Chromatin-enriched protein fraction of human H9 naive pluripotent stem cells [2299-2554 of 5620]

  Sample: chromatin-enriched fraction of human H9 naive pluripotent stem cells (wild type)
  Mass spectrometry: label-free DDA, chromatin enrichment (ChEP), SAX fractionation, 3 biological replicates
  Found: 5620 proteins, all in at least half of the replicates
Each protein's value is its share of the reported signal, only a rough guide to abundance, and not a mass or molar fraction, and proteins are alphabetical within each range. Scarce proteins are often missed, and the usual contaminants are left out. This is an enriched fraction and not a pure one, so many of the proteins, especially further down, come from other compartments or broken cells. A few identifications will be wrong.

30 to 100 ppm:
  AARSD1 Alanyl-tRNA editing protein Aarsd1 [Q9BTE6]
  ACAD10 Acyl-CoA dehydrogenase family member 10 [Q6JQN1]
  ACAP2 Arf-GAP with coiled-coil, ANK repeat and PH domain-containing protein 2 [Q15057]
  ACBD3 Golgi resident protein GCP60 [Q9H3P7]
  ADD2 Beta-adducin [P35612]
  AGO2 Protein argonaute-2 [Q9UKV8]
  AKAP1 A-kinase anchor protein 1, mitochondrial [Q92667]
  ANAPC4 Anaphase-promoting complex subunit 4 [Q9UJX5]
  ANAPC5 Anaphase-promoting complex subunit 5 [Q9UJX4]
  ANAPC7 Anaphase-promoting complex subunit 7 [Q9UJX3]
  ANKLE2 Ankyrin repeat and LEM domain-containing protein 2 [Q86XL3]
  ANKRD17 Ankyrin repeat domain-containing protein 17 [O75179]
  AP1G2 AP-1 complex subunit gamma-like 2 [O75843]
  APMAP Adipocyte plasma membrane-associated protein [Q9HDC9]
  APRT Adenine phosphoribosyltransferase [P07741]
  ARB2A Cotranscriptional regulator ARB2A [Q8WUF8]
  ARMC9 LisH domain-containing protein ARMC9 [Q7Z3E5]
  ASCC2 Activating signal cointegrator 1 complex subunit 2 [Q9H1I8]
  ATG4B Cysteine protease ATG4B [Q9Y4P1]
  ATP5PO ATP synthase peripheral stalk subunit OSCP, mitochondrial [P48047]
  B0AZS5 Kinesin-like protein
  B2R5J1 cDNA, FLJ92494, highly similar to Homo sapiens GABA(A) receptor-associated protein (GABARAP), mRNA
  B3KMN2 cDNA FLJ11695 fis, clone HEMBA1005019, highly similar to Homo sapiens SCC-112 protein (SCC-112), mRNA
  C2orf16 SPATA31 subfamily H member 1 [C9JG08]
  CACTIN Splicing factor Cactin [Q8WUQ7]
  CAMSAP1 Calmodulin-regulated spectrin-associated protein 1 [Q5T5Y3]
  CASP3 Caspase-3 [P42574]
  CDK5RAP3 CDK5 regulatory subunit-associated protein 3 [Q96JB5]
  CGN Cingulin [Q9P2M7]
  CHAF1A Chromatin assembly factor 1 subunit A [Q13111]
  CHLSN Protein cholesin [Q9BRJ6]
  CHMP5 Charged multivesicular body protein 5 [Q9NZZ3]
  CHP1 Calcineurin B homologous protein 1 [Q99653]
  CIAO1 Probable cytosolic iron-sulfur protein assembly protein CIAO1 [O76071]
  CKAP2 Cytoskeleton-associated protein 2 [Q8WWK9]
  CLPP ATP-dependent Clp protease proteolytic subunit, mitochondrial [Q16740]
  CMSS1 Protein CMSS1 [Q9BQ75]
  CNOT9 CCR4-NOT transcription complex subunit 9 [Q92600]
  COG5 Conserved oligomeric Golgi complex subunit 5 [Q9UP83]
  COLGALT1 Procollagen galactosyltransferase 1 [Q8NBJ5]
  COX5A Cytochrome c oxidase subunit 5A, mitochondrial [P20674]
  CPT1A Carnitine O-palmitoyltransferase 1, liver isoform [P50416]
  CTNNAL1 Alpha-catulin [Q9UBT7]
  CUTA Protein CutA [O60888]
  CWF19L1 CWF19-like protein 1 [Q69YN2]
  CYB5R3 NADH-cytochrome b5 reductase 3 [P00387]
  CZIB CXXC motif containing zinc binding protein [Q9NWV4]
  DDX19B ATP-dependent RNA helicase DDX19B [Q9UMR2]
  DHX33 ATP-dependent RNA helicase DHX33 [Q9H6R0]
  DLST Dihydrolipoyllysine-residue succinyltransferase component of 2-oxoglutarate dehydrogenase complex, mitochondrial [P36957]
  DNAJA3 DnaJ homolog subfamily A member 3, mitochondrial [Q96EY1]
  DNAJB4 DnaJ homolog subfamily B member 4 [Q9UDY4]
  DNAJC3 DnaJ homolog subfamily C member 3 [Q13217]
  DPH5 Diphthine methyl ester synthase [Q9H2P9]
  DPPA3 Developmental pluripotency-associated protein 3 [Q6W0C5]
  DUS2 tRNA-dihydrouridine(20) synthase [NAD(P)+]-like [Q9NX74]
  DVL2 Segment polarity protein dishevelled homolog DVL-2 [O14641]
  DYNLT1 Dynein light chain Tctex-type 1 [P63172]
  EEF1A2 Elongation factor 1-alpha 2 [Q05639]
  EMC2 ER membrane protein complex subunit 2 [Q15006]
  EPS15 Epidermal growth factor receptor substrate 15 [P42566]
  ESRRA Steroid hormone receptor ERR1 [P11474]
  ESYT2 Extended synaptotagmin-2 [A0FGR8]
  EXOC1 Exocyst complex component 1 [Q9NV70]
  FABP7 Fatty acid-binding protein, brain [O15540]
  FCHO2 F-BAR domain only protein 2 [Q0JRZ9]
  FMR1 Fragile X messenger ribonucleoprotein 1 [Q06787]
  FNBP4 Formin-binding protein 4 [Q8N3X1]
  FRG1 Protein FRG1 [Q14331]
  GABARAPL1 Gamma-aminobutyric acid receptor-associated protein-like 1 [Q9H0R8]
  GAPVD1 GTPase-activating protein and VPS9 domain-containing protein 1 [Q14C86]
  GCC2 GRIP and coiled-coil domain-containing protein 2 [Q8IWJ2]
  GEMIN7 Gem-associated protein 7 [Q9H840]
  GEMIN8 Gem-associated protein 8 [Q9NWZ8]
  GFM1 Elongation factor G, mitochondrial [Q96RP9]
  GFUS GDP-L-fucose synthase [Q13630]
  GGA1 ADP-ribosylation factor-binding protein GGA1 [Q9UJY5]
  GIPC1 PDZ domain-containing protein GIPC1 [O14908]
  GIT1 ARF GTPase-activating protein GIT1 [Q9Y2X7]
  GLE1 mRNA export factor GLE1 [Q53GS7]
  GNL3L Guanine nucleotide-binding protein-like 3-like protein [Q9NVN8]
  GOLGA1 Golgin subfamily A member 1 [Q92805]
  GOLGA2 Golgin subfamily A member 2 [Q08379]
  GPATCH8 G patch domain-containing protein 8 [Q9UKJ3]
  GSKIP GSK3B-interacting protein [Q9P0R6]
  GTF2H1 General transcription factor IIH subunit 1 [P32780]
  H1-4 Histone H1.4 [P10412]
  HADHA Trifunctional enzyme subunit alpha, mitochondrial [P40939]
  HAGH Hydroxyacylglutathione hydrolase, mitochondrial [Q16775]
  HECTD1 E3 ubiquitin-protein ligase HECTD1 [Q9ULT8]
  HIP1 Huntingtin-interacting protein 1 [O00291]
  HIP1R Huntingtin-interacting protein 1-related protein [O75146]
  HK1 Hexokinase-1 [P19367]
  HMGN1 Non-histone chromosomal protein HMG-14 [P05114]
  HSDL2 Hydroxysteroid dehydrogenase-like protein 2 [Q6YN16]
  HYPK Huntingtin-interacting protein K [Q9NX55]
  IARS2 Isoleucine--tRNA ligase, mitochondrial [Q9NSE4]
  INTS15 Integrator complex subunit 15 [Q96N11]
  IPMK Inositol polyphosphate multikinase [Q8NFU5]
  IPO8 Importin-8 [O15397]
  ISG20L2 Interferon-stimulated 20 kDa exonuclease-like 2 [Q9H9L3]
  ITGA6 Integrin alpha-6 [P23229]
  ITGB1 Integrin beta-1 [P05556]
  JUND Transcription factor JunD [P17535]
  KDM5C Lysine-specific demethylase 5C [P41229]
  KDM6A Lysine-specific demethylase 6A [O15550]
  KRI1 Protein KRI1 homolog [Q8N9T8]
  LANCL1 Glutathione S-transferase LANCL1 [O43813]
  LDLRAP1 Low density lipoprotein receptor adapter protein 1 [Q5SW96]
  LLGL1 Lethal(2) giant larvae protein homolog 1 [Q15334]
  LRBA Lipopolysaccharide-responsive and beige-like anchor protein [P50851]
  MAD2L1 Mitotic spindle assembly checkpoint protein MAD2A [Q13257]
  MAN2A1 Alpha-mannosidase 2 [Q16706]
  MAP1B Microtubule-associated protein 1B [P46821]
  MAP2K3 Dual specificity mitogen-activated protein kinase kinase 3 [P46734]
  MAPK3 Mitogen-activated protein kinase 3 [P27361]
  MED6 Mediator of RNA polymerase II transcription subunit 6 [O75586]
  MEMO1 Protein MEMO1 [Q9Y316]
  MEN1 Menin [O00255]
  MEST Mesoderm-specific transcript homolog protein [Q5EB52]
  METTL3 N(6)-adenosine-methyltransferase catalytic subunit METTL3 [Q86U44]
  MEX3D RNA-binding protein MEX3D [Q86XN8]
  MGST1 Microsomal glutathione S-transferase 1 [P10620]
  MPHOSPH8 M-phase phosphoprotein 8 [Q99549]
  MRPL39 Large ribosomal subunit protein mL39 [Q9NYK5]
  MRS2 Magnesium transporter MRS2 homolog, mitochondrial [Q9HD23]
  MSTO1 Protein misato homolog 1 [Q9BUK6]
  MYO18A Unconventional myosin-XVIIIa [Q92614]
  MYSM1 Deubiquitinase MYSM1 [Q5VVJ2]
  N4BP1 NEDD4-binding protein 1 [O75113]
  NAE1 NEDD8-activating enzyme E1 regulatory subunit [Q13564]
  NBAS NBAS subunit of NRZ tethering complex [A2RRP1]
  NBN Nibrin [O60934]
  NCAPG2 Condensin-2 complex subunit G2 [Q86XI2]
  NCBP3 Nuclear cap-binding protein subunit 3 [Q53F19]
  NIT1 Deaminated glutathione amidase [Q86X76]
  NKAP NF-kappa-B-activating protein [Q8N5F7]
  NMNAT1 Nicotinamide/nicotinic acid mononucleotide adenylyltransferase 1 [Q9HAN9]
  NRBF2 Nuclear receptor-binding factor 2 [Q96F24]
  NSD1 Histone-lysine N-methyltransferase, H3 lysine-36 specific [Q96L73]
  NSMCE4A Non-structural maintenance of chromosomes element 4 homolog A [Q9NXX6]
  NUDCD2 NudC domain-containing protein 2 [Q8WVJ2]
  NUDT15 Nucleotide triphosphate diphosphatase NUDT15 [Q9NV35]
  NUDT4 Diphosphoinositol polyphosphate phosphohydrolase 2 [Q9NZJ9]
  NUP210 Nuclear pore membrane glycoprotein 210 [Q8TEM1]
  NUSAP1 Nucleolar and spindle-associated protein 1 [Q9BXS6]
  OPA1 Dynamin-like GTPase OPA1, mitochondrial [O60313]
  ORC1 Origin recognition complex subunit 1 [Q13415]
  P4HA1 Prolyl 4-hydroxylase subunit alpha-1 [P13674]
  PAK4 Serine/threonine-protein kinase PAK 4 [O96013]
  PCNP PEST proteolytic signal-containing nuclear protein [Q8WW12]
  PCYT2 Ethanolamine-phosphate cytidylyltransferase [Q99447]
  PDCD4 Programmed cell death protein 4 [Q53EL6]
  PGGT1B Geranylgeranyl transferase type-1 subunit beta [P53609]
  PGK2 Phosphoglycerate kinase 2 [P07205]
  PGM1 Phosphoglucomutase-1 [P36871]
  PIR Pirin [O00625]
  PLEKHA5 Pleckstrin homology domain-containing family A member 5 [Q9HAU0]
  PLK1 Serine/threonine-protein kinase PLK1 [P53350]
  PMS1 PMS1 protein homolog 1 [P54277]
  PNPT1 Polyribonucleotide nucleotidyltransferase 1, mitochondrial [Q8TCS8]
  POLDIP2 Polymerase delta-interacting protein 2 [Q9Y2S7]
  POLR1G DNA-directed RNA polymerase I subunit RPA34 [O15446]
  POLR2G DNA-directed RNA polymerase II subunit RPB7 [P62487]
  POLR3G DNA-directed RNA polymerase III subunit RPC7 [O15318]
  POM121C Nuclear envelope pore membrane protein POM 121C [A8CG34]
  POP7 Ribonuclease P protein subunit p20 [O75817]
  PPIL2 RING-type E3 ubiquitin-protein ligase PPIL2 [Q13356]
  PPP2R5C Serine/threonine-protein phosphatase 2A 56 kDa regulatory subunit gamma isoform [Q13362]
  PPP2R5E Serine/threonine-protein phosphatase 2A 56 kDa regulatory subunit epsilon isoform [Q16537]
  PPP4C Serine/threonine-protein phosphatase 4 catalytic subunit [P60510]
  PRKACA cAMP-dependent protein kinase catalytic subunit alpha [P17612]
  PRRC2A Protein PRRC2A [P48634]
  PTPN2 Tyrosine-protein phosphatase non-receptor type 2 [P17706]
  PTPN23 Tyrosine-protein phosphatase non-receptor type 23 [Q9H3S7]
  PTRH2 Peptidyl-tRNA hydrolase 2, mitochondrial [Q9Y3E5]
  Q86U75 Dihydropyrimidinase-like 2
  RAB2A Ras-related protein Rab-2A [P61019]
  RAD54L2 Helicase ARIP4 [Q9Y4B4]
  RASA1 Ras GTPase-activating protein 1 [P20936]
  REEP4 Receptor expression-enhancing protein 4 [Q9H6H4]
  RGPD5 RANBP2-like and GRIP domain-containing protein 5/6 [Q99666]
  RNASEH2A Ribonuclease H2 subunit A [O75792]
  RNASEH2B Ribonuclease H2 subunit B [Q5TBB1]
  RPAP1 RNA polymerase II-associated protein 1 [Q9BWH6]
  RPTOR Regulatory-associated protein of mTOR [Q8N122]
  RRM2B Ribonucleoside-diphosphate reductase subunit M2 B [Q7LG56]
  RRP36 Ribosomal RNA processing protein 36 homolog [Q96EU6]
  RSRC1 Serine/Arginine-related protein 53 [Q96IZ7]
  RTN4 Reticulon-4 [Q9NQC3]
  SEC16A Protein transport protein Sec16A [O15027]
  SEC24B Protein transport protein Sec24B [O95487]
  SEMA4C Semaphorin-4C [Q9C0C4]
  SESTD1 SEC14 domain and spectrin repeat-containing protein 1 [Q86VW0]
  SF3B5 Splicing factor 3B subunit 5 [Q9BWJ5]
  SGF29 SAGA-associated factor 29 [Q96ES7]
  SH3PXD2B SH3 and PX domain-containing protein 2B [A1X283]
  SHC1 SHC-transforming protein 1 [P29353]
  SLC25A6 ADP/ATP translocase 3 [P12236]
  SLC2A1 Solute carrier family 2, facilitated glucose transporter member 1 [P11166]
  SLC39A14 Metal cation symporter ZIP14 [Q15043]
  SLTM SAFB-like transcription modulator [Q9NWH9]
  SMG1 Serine/threonine-protein kinase SMG1 [Q96Q15]
  SNX9 Sorting nexin-9 [Q9Y5X1]
  STAT1 Signal transducer and activator of transcription 1-alpha/beta [P42224]
  STK24 Serine/threonine-protein kinase 24 [Q9Y6E0]
  STK26 Serine/threonine-protein kinase 26 [Q9P289]
  STRN Striatin [O43815]
  STX8 Syntaxin-8 [Q9UNK0]
  SUCLA2 Succinate--CoA ligase [ADP-forming] subunit beta, mitochondrial [Q9P2R7]
  SUSD2 Sushi domain-containing protein 2 [Q9UGT4]
  TADA1 Transcriptional adapter 1 [Q96BN2]
  TAF15 TATA-binding protein-associated factor 2N [Q92804]
  TAF1B TATA box-binding protein-associated factor RNA polymerase I subunit B [Q53T94]
  TAF9 Transcription initiation factor TFIID subunit 9 [Q16594]
  TBRG4 FAST kinase domain-containing protein 4 [Q969Z0]
  TIMM50 Mitochondrial import inner membrane translocase subunit TIM50 [Q3ZCQ8]
  TMEM109 Voltage-gated monoatomic cation channel TMEM109 [Q9BVC6]
  TMEM33 Transmembrane protein 33 [P57088]
  TNKS1BP1 182 kDa tankyrase-1-binding protein [Q9C0C2]
  TNPO2 Transportin-2 [O14787]
  TOX4 TOX high mobility group box family member 4 [O94842]
  TP53BP1 TP53-binding protein 1 [Q12888]
  TRAPPC5 Trafficking protein particle complex subunit 5 [Q8IUR0]
  TRIP11 Thyroid receptor-interacting protein 11 [Q15643]
  TRMT61A tRNA (adenine(58)-N(1))-methyltransferase catalytic subunit TRMT61A [Q96FX7]
  TTN Titin [C0JYZ2]
  TUT1 Speckle targeted PIP5K1A-regulated poly(A) polymerase [Q9H6E5]
  TXLNA Alpha-taxilin [P40222]
  TXNDC12 Thioredoxin domain-containing protein 12 [O95881]
  UBE3C Ubiquitin-protein ligase E3C [Q15386]
  UBN2 Ubinuclein-2 [Q6ZU65]
  UBR1 E3 ubiquitin-protein ligase UBR1 [Q8IWV7]
  UBR7 Putative E3 ubiquitin-protein ligase UBR7 [Q8N806]
  UBXN7 UBX domain-containing protein 7 [O94888]
  UTP25 U3 small nucleolar RNA-associated protein 25 homolog [Q68CQ4]
  VDAC1 Non-selective voltage-gated ion channel VDAC1 [P21796]
  VRK2 Serine/threonine-protein kinase VRK2 [Q86Y07]
  WDFY1 WD repeat and FYVE domain-containing protein 1 [Q8IWB7]
  WNK1 Serine/threonine-protein kinase WNK1 [Q9H4A3]
  XPC DNA repair protein complementing XP-C cells [Q01831]
  XRCC1 DNA repair protein XRCC1 [P18887]
  YES1 Tyrosine-protein kinase Yes [P07947]
  YKT6 Synaptobrevin homolog YKT6 [O15498]
  ZBED1 E3 SUMO-protein ligase ZBED1 [O96006]
  ZC3H11A Zinc finger CCCH domain-containing protein 11A [O75152]
  ZC3H18 Zinc finger CCCH domain-containing protein 18 [Q86VM9]
  ZFYVE9 Zinc finger FYVE domain-containing protein 9 [O95405]
  ZMYM1 Zinc finger MYM-type protein 1 [Q5SVZ6]
  ZMYM4 Zinc finger MYM-type protein 4 [Q5VZL5]
  ZNF281 Zinc finger protein 281 [Q9Y2X9]
  ZNF384 Zinc finger protein 384 [Q8TF68]
  ZNF462 Zinc finger protein 462 [Q96JM2]
  ZNF729 Zinc finger protein 729 [A6NN14]
  ZNHIT6 Box C/D snoRNA protein 1 [Q9NWK9]
  ZZEF1 Zinc finger ZZ-type and EF-hand domain-containing protein 1 [O43149]